## Human plasma lipids 4 hours after a borage oil meal compared with fasting

Borage oil supplies large amounts of gamma-linolenic acid (GLA, 18:3n-6), an omega-6 fatty acid that the body can convert to dihomo-gamma-linolenic acid. In this crossover study, volunteers ate a borage oil meal, and their plasma 4 h later was compared with the fasting sample from the same test day. Lipids were profiled by reversed-phase LC-MS in positive ion mode.

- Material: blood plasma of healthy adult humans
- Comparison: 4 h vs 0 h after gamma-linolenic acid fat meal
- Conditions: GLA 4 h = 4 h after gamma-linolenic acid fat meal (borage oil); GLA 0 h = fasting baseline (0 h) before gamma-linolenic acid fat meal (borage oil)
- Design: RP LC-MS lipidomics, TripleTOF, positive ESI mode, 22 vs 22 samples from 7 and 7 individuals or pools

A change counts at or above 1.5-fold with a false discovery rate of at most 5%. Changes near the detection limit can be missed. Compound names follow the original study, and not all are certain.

Of 257 compounds compared, 54 were higher and none lower in “GLA 4 h” than in “GLA 0 h”.

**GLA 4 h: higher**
- TG 54:9 — 170x
- TG 54:8 — 140x
- TG 48:5 — 100x
- TG 48:6 — 88x
- TG 42:2 — 77x
- TG 42:3 — 48x
- TG 60:4 — 29x
- TG 58:4 — 28x
- TG 48:4 — 28x
- TG 42:1 — 24x
- TG 44:2 — 23x
- TG 46:3 — 21x
- TG 60:3 — 19x
- TG 46:5 — 19x
- TG 50:6 — 18x
- TG 60:5 — 17x
- TG 58:3 — 17x
- TG 60:6 — 16x
- TG 62:4 — 15x
- TG 62:3 — 13x
- TG 54:7 — 13x
- TG 46:4 — 12x
- TG 40:1 — 11x
- TG 46:2 — 11x
- TG 40:0 — 10x
- TG 56:10 — 10x
- TG 52:6 — 10x
- TG 58:2 — 9.5x
- TG 64:3 — 8.7x
- TG 50:5 — 8.1x
- TG 44:1 — 7.9x
- TG 42:0 — 7.9x
- TG 58:5 — 7.3x
- TG 48:3 — 7.2x
- TG 44:0 — 6.8x
- TG 52:5 — 6.3x
- DG 36:6 — 6.1x
- TG 60:2 — 6x
- TG 56:2 — 5.9x
- TG 56:9 — 5.8x
- DG 36:5 — 5x
- TG 46:1 — 4.8x
- TG 56:1 — 4.5x
- TG 51:5 — 4.5x
- TG 62:2 — 4.4x
- TG 56:3 — 4.4x
- TG 54:6 — 4.2x
- LPC 18:3 — 4.1x
- TG 56:4 — 3.7x
- DG 36:4 — 3.2x
- TG 58:1 — 3x
- TG 58:6 — 2.7x
- PC 34:3 — 2x
- LPE 18:2 — 1.6x

Highly unsaturated triacylglycerols such as TG 54:9, TG 54:8 and TG 48:6 show the largest increases, in line with GLA-rich fat being absorbed into chylomicrons, though less unsaturated species such as TG 42:2, TG 40:0 and TG 44:0 also rise. Besides triacylglycerols, DG 36:5 and PC 34:3 also rise. Both compositions can hold an 18:3 chain. The 22 samples per group are repeat test days from 7 individuals, not independent people.